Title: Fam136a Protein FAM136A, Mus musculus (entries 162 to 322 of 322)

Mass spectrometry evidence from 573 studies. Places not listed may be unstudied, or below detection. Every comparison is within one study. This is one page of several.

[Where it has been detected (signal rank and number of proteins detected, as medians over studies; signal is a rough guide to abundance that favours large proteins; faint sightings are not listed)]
- cultured microglia — rank 2800 of 7000 (1 study)
- alveolar type 2 cells — rank 2100 of 3700 (1 study)
- activated B cells — rank 3000 of 7800 (2 studies, 2100 to 3900)
- cortical cultures — rank 2300 of 4200 (1 study)
- MH22a cells — rank 2800 of 6300 (1 study)
- GT1-7 cells — rank 2100 of 3700 (1 study)
- cecum — rank 2300 of 4200 (1 study)
- T-cell blasts — rank 2300 of 4100 (1 study)
- glomeruli — rank 3500 of 9700 (1 study)
- sublingual gland — rank 2200 of 3900 (1 study)
- Th17 cells — rank 2800 of 6000 (1 study)
- bone marrow — rank 3200 of 7600 (2 studies, 2800 to 3500)
- forebrain — rank 3200 of 7600 (1 study)
- pancreatic epithelial cells — rank 2700 of 5400 (1 study)
- cytotoxic T cells — rank 2900 of 6600 (5 studies, 2200 to 3400)
- B16 cells — rank 2700 of 5600 (1 study)
- submandibular gland — rank 2300 of 3900 (1 study)
- preMegE bone marrow progenitors — rank 2400 of 4200 (1 study)
- LM3 cells — rank 2800 of 5800 (1 study)
- activated splenocytes — rank 2600 of 5000 (1 study)
- blastocyst — rank 2500 of 4400 (3 studies, 2000 to 2500)
- hippocampal neurons — rank 3200 of 7300 (2 studies, 2400 to 4100)
- mixed forebrain culture — rank 2200 of 3300 (1 study)
- embryo head — rank 3300 of 7400 (1 study)
- back skin — rank 2300 of 3600 (1 study)
- primary neurons — rank 3700 of 9200 (1 study)
- femur — rank 3000 of 6200 (1 study)
- bEnd.3 cells — rank 2800 of 5300 (2 studies, 2400 to 3200)
- MII oocytes — rank 2800 of 5200 (2 studies, 2300 to 3400)
- adipose tissue — rank 3200 of 6500 (1 study)
- immortalized macrophages — rank 2800 of 4900 (1 study)
- marginal zone B cells — rank 2700 of 4900 (1 study)
- splenic marginal zone B cells — rank 2800 of 4900 (1 study)
- visceral adipose tissue — rank 3100 of 6300 (2 studies, 2700 to 3600)
- aorta — rank 2600 of 4200 (2 studies, 2500 to 2800)
- bone marrow pro/pre-B cells — rank 2600 of 4200 (1 study)
- pelvis — rank 3200 of 6100 (1 study)
- subcutaneous adipose tissue — rank 3800 of 8700 (1 study)
- hippocampal CA pyramidal cell layer — rank 2500 of 3800 (1 study)
- thymus — rank 3600 of 7800 (3 studies, 1500 to 4800)
- skin fibroblasts — rank 3000 of 5400 (1 study)
- bone marrow monocytes — rank 2700 of 4200 (1 study)
- dentate gyrus granule cell layer — rank 2500 of 3700 (1 study)
- microglia — rank 3100 of 5600 (6 studies, 1800 to 3900)
- bone marrow inflammatory monocytes — rank 3400 of 6700 (1 study)
- preosteoclasts — rank 3200 of 5600 (1 study)
- spinal cord stem cell cultures — rank 3000 of 4900 (1 study)
- late 2-cell embryo — rank 3100 of 5200 (2 studies, 2800 to 3400)
- late 1-cell embryo — rank 3200 of 5200 (2 studies, 2900 to 3500)
- CGR8 cells — rank 3500 of 6000 (1 study)
- forearm bone — rank 3600 of 6400 (1 study)
- gastric epithelial cells — rank 3000 of 4400 (1 study)
- pancreatic islets — rank 3600 of 5900 (3 studies, 2600 to 3900)
- mast cells — rank 3800 of 6600 (1 study)
- MutuDC cells — rank 3800 of 6400 (1 study)
- cancer-associated fibroblasts — rank 3600 of 5500 (1 study)
- N9 microglia — rank 4100 of 6300 (1 study)
- dorsal root ganglion — rank 4700 of 7900 (3 studies, 1300 to 5200)
- MIN6 cells — rank 4900 of 8300 (1 study)
- γδT17 cells — rank 4200 of 6100 (1 study)
- mammary xenograft tumor (Homo sapiens with Mus musculus) — rank 5500 of 8100 (1 study)

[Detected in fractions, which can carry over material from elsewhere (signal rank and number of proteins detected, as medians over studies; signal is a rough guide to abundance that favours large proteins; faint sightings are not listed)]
- liver, mitochondria — rank 370 of 2000 (5 studies, 160 to 560)
- small intestinal epithelial cells, cytosol — rank 590 of 4900 (1 study)
- primary hepatocytes, insoluble fraction — rank 390 of 2200 (1 study)
- heart, mitochondria — rank 330 of 1500 (2 studies, 310 to 360)
- small intestinal epithelial cells, membranes — rank 720 of 6400 (1 study)
- mesothelial cells, membranes — rank 740 of 6000 (1 study)
- brain, mitochondria — rank 630 of 3100 (1 study)
- brown adipocytes, mitochondria — rank 670 of 3200 (1 study)
- cortical neuron soma, soma — rank 900 of 5800 (1 study)
- iKras PDAC cells, OOPS organic phase — rank 670 of 2600 (1 study)
- hippocampus, synaptosomes — rank 980 of 5000 (3 studies, 690 to 2100)
- liver, extracellular matrix — rank 760 of 2800 (1 study)
- primary hepatocytes, culture medium — rank 810 of 2900 (1 study)
- brown adipose tissue, mitochondria — rank 1000 of 4300 (1 study)
- hepatic stellate cells, membranes — rank 960 of 3900 (1 study)
- liver, nuclear extract — rank 1300 of 6500 (1 study)
- liver, cytoplasm — rank 1500 of 6600 (1 study)
- cortical neuron neurites, neurites — rank 1300 of 4500 (1 study)
- kidney, nuclear extract — rank 1900 of 7200 (1 study)
- bone marrow, membranes — rank 2100 of 8500 (1 study)
- striatum, synaptosomes — rank 2100 of 7800 (1 study)

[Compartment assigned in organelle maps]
- mitochondrion — cortical neurons, E14TG2a cells

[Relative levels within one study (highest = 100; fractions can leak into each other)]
- liver mitochondria 100, heart mitochondria 33, brown adipose tissue mitochondria 30, kidney mitochondria 27
- right ventricle 100, left ventricle 77, right atrium 35, left atrium 33
- liver 100, kidney 45, brain 43
- kidney 100, lung 89, thymus 45, spleen 36
- blastocyst 100, MII oocytes 37, 4-cell embryo 37, late 1-cell embryo 33, down to 8-cell embryo 31
- skeletal muscle 100, muscle-tendon junction 93, tendon 38
- BV-2 cells 100, cultured microglia 21, microglia 16
- cerebral cortex 100, hippocampus 80, cerebellum 34
- liver 100, kidney 56, brain 49
- heart 100, liver 67, kidney 34, brain 30, down to spleen 5
- dorsal spinal cord 100, dorsal root ganglion 38

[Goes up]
- activated vs naive, in primary B cells from mouse lymph nodes: 1.8x (n=3)
- LPS and IL-4 (24 h) vs naive, in CD19+ B cells sorted from lymph nodes of adult C57BL/6 mice: 1.5x (n=3)
- anti-CD40 + IL-4 (40 h) vs naive, in B cells purified from lymph nodes of adult C57BL/6 mice: 1.6x (n=3)
- anti-IgM + anti-CD40 + IL-4 (40 h) vs naive, in B cells purified from lymph nodes of adult C57BL/6 mice: 1.8x (n=3)
- anti-IgM + IL-4 (40 h) vs naive, in B cells purified from lymph nodes of adult C57BL/6 mice: 1.8x (n=3)
- blastocyst vs full-grown oocyte, in blastocysts from C57BL/6J female x PWK/PhJ male mice, cultured in vitro from 8-cell embryos vs full-grown oocytes of C57BL/6J female mice: quantified only in Blastocyst (n=2)
- leukemia with heterozygous mutant IL7R vs control pro/pre-B cells, in sorted CD45-intermediate B220-intermediate IgM-negative pro- and pre-B cell precursors from bone marrow of mice: 1.5x (n=3)
- leukemia with homozygous mutant IL7R vs control pro/pre-B cells, in sorted CD45-intermediate B220-intermediate IgM-negative pro- and pre-B cell precursors from bone marrow of mice: 2.1x (n=3)
- cold (6 °C) for 24 h vs thermoneutrality (30 °C), in crude mitochondrial fraction from brown adipose tissue of adult mice: 2.5x (n=3)
- cold (6 °C) for 3 days vs thermoneutrality (30 °C), in crude mitochondrial fraction from brown adipose tissue of adult mice: 1.6x (n=3)
- wild-type C. rodentium-attached cells (6 dpi) vs uninfected, in EpCAM+ colonic epithelial cells sorted from distal colon of C57BL/6 mice: 1.8x (n=3)
- CYLD-deficient vs wild-type, day 4 of reprogramming, in mouse embryonic fibroblasts and early iPSC colonies during reprogramming with Yamanaka factors: 1.9x (n=3)
- COX10 knockout vs wild type, in gastrocnemius muscle of adult male mice: 2.6x (n=3)
- Ssbp1 knockout vs control, in ultrapure mitochondria isolated from hearts of 17-week-old mice: 1.7x (n=5)
- heterozygous Chchd10 mutant knock-in vs wild type, in heart tissue of mice: 1.7x (n=4)
- Polrmt knockout vs control, in Percoll-purified mitochondria from hearts of mice: 1.6x (n=9)
- Tfam knockout vs control, in Percoll-purified mitochondria from hearts of mice: 1.9x (n=2)
- Mterf4 knockout vs control, in Percoll-purified mitochondria from hearts of mice: 1.5x (n=4)
- Lrpprc knockout vs control, in Percoll-purified mitochondria from hearts of mice: 1.7x (n=3)
- wild-type Citrobacter rodentium infection vs uninfected, in intestinal epithelial cells isolated from the colon of mice: 1.4x (n=2)
- low arginine vs normal arginine medium, both with DMSO, in mouse MBEC4 brain microvascular endothelial cells: 1.5x (n=3)
- valinomycin vs vehicle, in mouse NIH-3T3 fibroblasts: 1.7x (n=3)
- cold (5 °C) vs thermoneutral (30 °C), 3 weeks, in subcutaneous white adipose tissue of male C57BL/6J mice: 2.7x (n=5)

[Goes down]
- Lactobacillus reuteri lysate vs untreated, day 8 of differentiation, in 3T3-L1 adipocytes differentiated in culture: 1.6x (n=4)
- FOXO inhibitor vs none, both under mTOR inhibitor for 5 days, in single pre-implantation mouse embryos: 1.9x (n=4)
- Compound 27 Elovl1 inhibitor (7 days) vs vehicle, in membrane fraction of bone marrow cells from INR leukemic mice co-cultured with bone marrow endothelial cells: 3x (n=3)
- high-fat diet vs normal chow diet, in interscapular brown adipose tissue of mice: 1.4x (n=4)
- sorafenib vs DMSO, in C2C12 mouse myotubes: quantified only in DMSO control (n=3)
- FOXK1 overexpression vs empty vector, both activated with CD3/CD28 for 48 h, in primary CD4+ T cells from mice transduced with a Foxk1 vector vs primary CD4+ T cells from mice transduced with an empty vector: 1.6x (n=4)
- Usp30 knockout vs wild type, IL-2 maintained, in in vitro activated cytotoxic T lymphocytes from mouse, maintained in IL-2: 3.9x (n=4)
- Usp30 knockout vs wild type, both restimulated with anti-CD3 for 4.5 h, in in vitro activated cytotoxic T lymphocytes from mouse, maintained in IL-2: 3.3x (n=4)
- Usp30 knockout vs wild type, both restimulated with anti-CD3 for 4.5 h plus cycloheximide, in in vitro activated cytotoxic T lymphocytes from mouse, maintained in IL-2: 4x (n=4)
- Ctu1 knockout vs control, both DMSO, in mouse EPP2 pancreatic cancer cells with doxycycline-induced Cas9: 1.8x (n=5)
- 120 h vs 0 h, in mouse embryonic stem cell-derived gastruloids: 1.8x (n=3)
- Rbm20-R636Q homozygous (DCM) vs wild type, both given PBS, in hearts of mice: 1.3x (n=4)
- day 4 neutrophils vs day 0 progenitors, control cells, in neutrophils differentiated from mouse Hoxb8 cells for 4 days vs mouse Hoxb8 cell-derived progenitors, before differentiation: quantified only in d0 control (n=3)
- LPS (12 h) vs untreated, in immortalised bone marrow-derived macrophages (iBMDM) from mice, control sgRNA: 1.5x (n=4)
- unilateral ureteral obstruction vs sham operation, in kidney of adult mice: 2.1x (n=5)
- postnatal day 1 vs embryonic day 15.5, wild type, in whole lenses of postnatal day 1 C57BL/6J mice vs whole lenses of embryonic day 15.5 C57BL/6J mice: 1.5x (n=3)
- postnatal day 30 vs postnatal day 1, wild type, in whole lenses of postnatal day 30 C57BL/6J mice vs whole lenses of postnatal day 1 C57BL/6J mice: 2x (n=3)
- Apc/Smad4 intestinal cancer cachexia vs wild-type littermates, females, in liver of C57BL/6N-background mice: 1.4x (n=2)
- monocytic MDSC vs TAM, in purified monocytic myeloid-derived suppressor cells differentiated ex vivo from bone marrow of C57BL/6 mice vs ex vivo differentiated bone marrow-derived myeloid cells of C57BL/6 mice cultured in B16F0-MCSF conditioned medium: 12x (n=3)
- postnatal day 5 vs day 2, in oocytes isolated from mouse ovaries: 1.8x (n=6)
- postnatal day 15 vs day 10, in oocytes isolated from mouse ovaries: 2.1x (n=6)
- DMXAA (4 h) vs DMSO, in serum-free conditioned medium of mouse RAW264.7 macrophage cells: 1.7x (n=3)

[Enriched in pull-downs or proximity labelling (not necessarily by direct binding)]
- BMAL1 pull-down vs IgG control, with benzonase, in benzonase-treated chromatin immunoprecipitates from formaldehyde-crosslinked liver of C57BL/6N mice: 2.7x (n=4)
- BMAL1 pull-down vs IgG control, ZT7, in chromatin immunoprecipitates from formaldehyde-crosslinked lung of C57BL/6N mice: quantified only in BMAL1 ZT7 (n=3)

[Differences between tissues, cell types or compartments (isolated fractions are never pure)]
- isolated brain endothelial cells vs full brain tissue, in Mus musculus: 2x lower (n=4)
- dorsal spinal cord vs dorsal root ganglia, in Mus musculus: 2.4x higher (n=6)
- kidney vs liver, in Mus musculus mitochondria: 3x lower (n=5)
- kidney vs liver, ZT4, in Mus musculus nuclear extract: 1.7x lower (n=3)
- kidney vs liver, ZT10, in Mus musculus nuclear extract: 3.1x lower (n=3)
- left atrium vs left ventricle, in heart tissue of mice: 2.3x lower (n=3)
- liver vs heart, in Mus musculus mitochondria: 3x higher (n=5)
- liver vs brain, in Mus musculus: 2.3x higher (n=2)
- liver vs brain, in Mus musculus: 2x higher (n=2)
- lung vs liver, in Mus musculus membranes: quantified only in Liver untreated (n=3)
- lung vs liver, ZT7, in Mus musculus nuclear extract: 2.9x lower (n=3)
- lung vs liver, ZT10, in Mus musculus nuclear extract: 6.1x lower (n=3)
- nucleus vs whole cell input, in mouse neural stem cells: 1.8x lower (n=4)
- nucleus vs cytosol, in mouse neural stem cells: 2x lower (n=4)
- pDC vs cDC2, in Mus musculus: 7.5x higher (n=4)
- right atrium vs right ventricle, in heart tissue of mice: 2.9x lower (n=3)
- epithelial cell-enriched fraction vs whole jejunum tissue, in Mus musculus: 1.7x higher (n=9)
- tendon vs central muscle, in soleus muscle of mice, dissected into parts: 2.7x lower (n=4)
- tendon vs muscle-tendon junction, in soleus muscle of mice, dissected into parts: 2.7x lower (n=4)

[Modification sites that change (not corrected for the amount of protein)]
- S19 phosphorylation (Q9CR98): human ULK1 re-expression vs vector control, both starved in HBSS, in ULK1/ULK2 double knockout mouse embryonic fibroblasts: 17x higher (n=5)